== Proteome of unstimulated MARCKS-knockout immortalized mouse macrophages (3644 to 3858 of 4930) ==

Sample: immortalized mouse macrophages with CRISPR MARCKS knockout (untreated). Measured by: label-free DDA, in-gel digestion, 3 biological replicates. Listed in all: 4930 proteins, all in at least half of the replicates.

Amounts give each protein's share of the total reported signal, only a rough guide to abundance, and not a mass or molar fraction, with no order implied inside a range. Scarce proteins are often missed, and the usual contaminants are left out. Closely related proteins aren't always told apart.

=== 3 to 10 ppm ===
gene_name	name
Aak1	AP2-associated protein kinase 1
Abcb6	ATP-binding cassette sub-family B member 6
Abhd11	sn-1-specific diacylglycerol lipase ABHD11
Abhd5	1-acylglycerol-3-phosphate O-acyltransferase ABHD5
Actr5	Actin-related protein 5
Adar	Double-stranded RNA-specific adenosine deaminase
Adgre5	Adhesion G protein-coupled receptor E5
Aen	Apoptosis-enhancing nuclease
Agpat5	1-acyl-sn-glycerol-3-phosphate acyltransferase epsilon
Alg2	Alpha-1,3/1,6-mannosyltransferase ALG2
Anapc4	Anaphase-promoting complex subunit 4
Aoc2	Amine oxidase [copper-containing] 2
Ap5z1	AP-5 complex subunit zeta-1
Apaf1	Apoptotic protease-activating factor 1
Apobec1	C->U-editing enzyme APOBEC-1
Appl2	DCC-interacting protein 13-beta
Arfgap3	ADP-ribosylation factor GTPase-activating protein 3
Arhgef6	Rho guanine nucleotide exchange factor 6
Arih2	E3 ubiquitin-protein ligase ARIH2
Arl11	ADP-ribosylation factor-like protein 11
Arsb	Arylsulfatase B
Atg2a	Autophagy-related protein 2 homolog A
Auh	Methylglutaconyl-CoA hydratase, mitochondrial
Bcl2l1	Bcl-2-like protein 1
Bpnt2	Golgi-resident adenosine 3',5'-bisphosphate 3'-phosphatase
C3ar1	C3a anaphylatoxin chemotactic receptor
Cacul1	CDK2-associated and cullin domain-containing protein 1
Capn1	Calpain-1 catalytic subunit
Casp7	Caspase-7
Ccdc12	Coiled-coil domain-containing protein 12
Ccdc43	Coiled-coil domain-containing protein 43
Cdc40	Pre-mRNA-processing factor 17
Cdk8	Cyclin-dependent kinase 8
Cers5	Ceramide synthase 5
Cfap20	Cilia- and flagella-associated protein 20
Chd7	Chromodomain-helicase-DNA-binding protein 7
Chm	Rab proteins geranylgeranyltransferase component A 1
Chmp7	Charged multivesicular body protein 7
Clcn5	H(+)/Cl(-) exchange transporter 5
Clec7a	C-type lectin domain family 7 member A
Cln3	Battenin
Clp1	Polyribonucleotide 5'-hydroxyl-kinase Clp1
Cmtm7	CKLF-like MARVEL transmembrane domain-containing protein 7
Cnot11	CCR4-NOT transcription complex subunit 11
Cog3	Conserved oligomeric Golgi complex subunit 3
Cog4	Conserved oligomeric Golgi complex subunit 4
Commd8	COMM domain-containing protein 8
Cpsf4	Cleavage and polyadenylation specificity factor subunit 4
Cpt1a	Carnitine O-palmitoyltransferase 1, liver isoform
Cryl1	Lambda-crystallin homolog
Csnk1g1	Casein kinase I isoform gamma-1
Dapk3	Death-associated protein kinase 3
Ddhd2	Triacylglycerol hydrolase DDHD2
Def6	Differentially expressed in FDCP 6
Dhrs13	Dehydrogenase/reductase SDR family member 13
Dpy30	Protein dpy-30 homolog
Eef1akmt1	EEF1A lysine methyltransferase 1
Eipr1	EARP and GARP complex-interacting protein 1
Endog	Endonuclease G, mitochondrial
Entpd6	Ectonucleoside triphosphate diphosphohydrolase 6
Fads1	Acyl-CoA (8-3)-desaturase
Fam91a1	Protein FAM91A1
Fdx1	Adrenodoxin, mitochondrial
Flcn	Folliculin
Fn3krp	Ketosamine-3-kinase
Galc	Galactocerebrosidase
Gale	UDP-glucose 4-epimerase
Galnt6	Polypeptide N-acetylgalactosaminyltransferase 6
Gcc2	GRIP and coiled-coil domain-containing protein 2
Glipr1	Glioma pathogenesis-related protein 1
Gmpr	GMP reductase 1
Gnl3l	Guanine nucleotide-binding protein-like 3-like protein
Golga7	Golgin subfamily A member 7
Golph3	Golgi phosphoprotein 3
Gpn1	GPN-loop GTPase 1
Grm1	Metabotropic glutamate receptor 1
Gtf3c2	General transcription factor 3C polypeptide 2
Guf1	Translation factor Guf1, mitochondrial
Hccs	Holocytochrome c-type synthase
Hmga1	High mobility group protein HMG-I/HMG-Y
Hspa4l	Heat shock 70 kDa protein 4L
Iap	IgE-binding protein
Ifi211	Interferon-activable protein 211
Ints5	Integrator complex subunit 5
Ints6	Integrator complex subunit 6
Ipo13	Importin-13
Jup	Junction plakoglobin
Kdm2a	Lysine-specific demethylase 2A
Kif1a	Kinesin-like protein KIF1A
Kif3b	Kinesin-like protein KIF3B
Klhl9	Kelch-like protein 9
Knstrn	Small kinetochore-associated protein
Kras	GTPase KRas
Lgals9	Galectin-9
Lhpp	Phospholysine phosphohistidine inorganic pyrophosphate phosphatase
Lrmda	Leucine-rich melanocyte differentiation-associated protein
Lrrfip2	Leucine-rich repeat flightless-interacting protein 2
Lsm1	U6 snRNA-associated Sm-like protein LSm1
Lsm5	U6 snRNA-associated Sm-like protein LSm5
Lss	Lanosterol synthase
Lxn	Latexin
Lzic	Protein LZIC
Map7d1	MAP7 domain-containing protein 1
Mbd2	Methyl-CpG-binding domain protein 2
Med23	Mediator of RNA polymerase II transcription subunit 23
Metap1d	Methionine aminopeptidase 1D, mitochondrial
Mettl2	tRNA N(3)-cytidine methyltransferase METTL2
Mgat2	Alpha-1,6-mannosyl-glycoprotein 2-beta-N-acetylglucosaminyltransferase
Mia3	Transport and Golgi organization protein 1 homolog
Mlh1	DNA mismatch repair protein Mlh1
Mmachc	Cyanocobalamin reductase / alkylcobalamin dealkylase
Mospd2	Motile sperm domain-containing protein 2
Mphosph6	M-phase phosphoprotein 6
Mrpl32	Large ribosomal subunit protein bL32m
Mrpl58	Large ribosomal subunit protein mL62
Mrps11	Small ribosomal subunit protein uS11m
Mrps33	Small ribosomal subunit protein mS33
Mtmr3	Phosphatidylinositol-3,5-bisphosphate 3-phosphatase MTMR3
Ndufs6	NADH dehydrogenase [ubiquinone] iron-sulfur protein 6, mitochondrial
Nmi	N-myc-interactor
Nop10	H/ACA ribonucleoprotein complex subunit 3
Nt5dc1	5'-nucleotidase domain-containing protein 1
Nubpl	Iron-sulfur cluster transfer protein NUBPL
Ogfod3	2-oxoglutarate and iron-dependent oxygenase domain-containing protein 3
Orc5	Origin recognition complex subunit 5
Oxr1	Oxidation resistance protein 1
Parl	Presenilin-associated rhomboid-like protein, mitochondrial
Pex3	Peroxisomal biogenesis factor 3
Pf4	Platelet factor 4
Phf10	PHD finger protein 10
Phf6	PHD finger protein 6
Phpt1	14 kDa phosphohistidine phosphatase
Pik3c3	Phosphatidylinositol 3-kinase catalytic subunit type 3
Pik3r6	Phosphoinositide 3-kinase regulatory subunit 6
Plcb3	1-phosphatidylinositol 4,5-bisphosphate phosphodiesterase beta-3
Pmm1	Phosphomannomutase 1
Pnpla7	Patatin-like phospholipase domain-containing protein 7
Poglut2	Protein O-glucosyltransferase 2
Pole	DNA polymerase epsilon catalytic subunit A
Polr2i	DNA-directed RNA polymerase II subunit RPB9
Polr3h	DNA-directed RNA polymerase III subunit RPC8
Pop4	Ribonuclease P protein subunit p29
Ppig	Peptidyl-prolyl cis-trans isomerase G
Ppox	Protoporphyrinogen oxidase
Ppp2r2d	Serine/threonine-protein phosphatase 2A 55 kDa regulatory subunit B delta isoform
Prorsd1	Prolyl-tRNA synthetase associated domain-containing protein 1
Q8C5K5	Uncharacterized protein CXorf38 homolog
Q8VE95	UPF0598 protein C8orf82 homolog
Qrich1	Transcriptional regulator QRICH1
Rab12	Ras-related protein Rab-12
Rad51ap1	RAD51-associated protein 1
Ralgapa2	Ral GTPase-activating protein subunit alpha-2
Rbks	Ribokinase
Rbm10	RNA-binding protein 10
Rbms1	RNA-binding motif, single-stranded-interacting protein 1
Rbx1	E3 ubiquitin-protein ligase RBX1
Reep5	Receptor expression-enhancing protein 5
Rel	Proto-oncogene c-Rel
Rimoc1	RAB7A-interacting MON1-CCZ1 complex subunit 1
Rngtt	mRNA-capping enzyme
Rpp14	Ribonuclease P protein subunit p14
Rprd1a	Regulation of nuclear pre-mRNA domain-containing protein 1A
Rptor	Regulatory-associated protein of mTOR
Rtf2	Replication termination factor 2
S100a1	Protein S100-A1
Samsn1	SAM domain-containing protein SAMSN-1
Sars2	Serine--tRNA ligase, mitochondrial
Sass6	Spindle assembly abnormal protein 6 homolog
Scaf4	SR-related and CTD-associated factor 4
Sec23a	Protein transport protein Sec23A
Serpinb2	Plasminogen activator inhibitor 2, macrophage
Slc25a32	Solute carrier family 25 member 32
Smc5	Structural maintenance of chromosomes protein 5
Smg9	Nonsense-mediated mRNA decay factor SMG9
Snrnp27	U4/U6.U5 small nuclear ribonucleoprotein 27 kDa protein
Snx17	Sorting nexin-17
Spag7	Sperm-associated antigen 7
Spns1	Protein spinster homolog 1
Srgap2	SLIT-ROBO Rho GTPase-activating protein 2
Stx17	Syntaxin-17
Stx3	Syntaxin-3
Stx5	Syntaxin-5
Surf2	Surfeit locus protein 2
Szrd1	SUZ RNA-binding domain-containing
Tax1bp3	Tax1-binding protein 3
Tbk1	Serine/threonine-protein kinase TBK1
Timm22	Mitochondrial import inner membrane translocase subunit Tim22
Tjp2	Tight junction protein 2
Tkfc	Triokinase/FMN cyclase
Tmem14c	Transmembrane protein 14C
Tmem209	Transmembrane protein 209
Tmem230	Transmembrane protein 230
Tmtc3	Protein O-mannosyl-transferase TMTC3
Tmx4	Thioredoxin-related transmembrane protein 4
Tor1aip2	Torsin-1A-interacting protein 2
Tp53bp1	TP53-binding protein 1
Trappc6b	Trafficking protein particle complex subunit 6B
Trex1	Three-prime repair exonuclease 1
Trmt1l	tRNA (guanine(27)-N(2))-dimethyltransferase
Trmu	Mitochondrial tRNA-specific 2-thiouridylase 1
Ttpal	Alpha-tocopherol transfer protein-like
Tyw1	S-adenosyl-L-methionine-dependent tRNA 4-demethylwyosine synthase TYW1
Ubac2	Ubiquitin-associated domain-containing protein 2
Ube2g2	Ubiquitin-conjugating enzyme E2 G2
Uprt	Uracil phosphoribosyltransferase homolog
Urm1	Ubiquitin-related modifier 1
Vamp4	Vesicle-associated membrane protein 4
Wapl	Wings apart-like protein homolog
Wdr6	tRNA (34-2'-O)-methyltransferase regulator WDR6
Wdr76	WD repeat-containing protein 76
Yipf3	Protein YIPF3
Ylpm1	YLP motif-containing protein 1
Znf280c	Zinc finger protein 280C
Znf598	E3 ubiquitin-protein ligase ZNF598
Zyg11b	Protein zyg-11 homolog B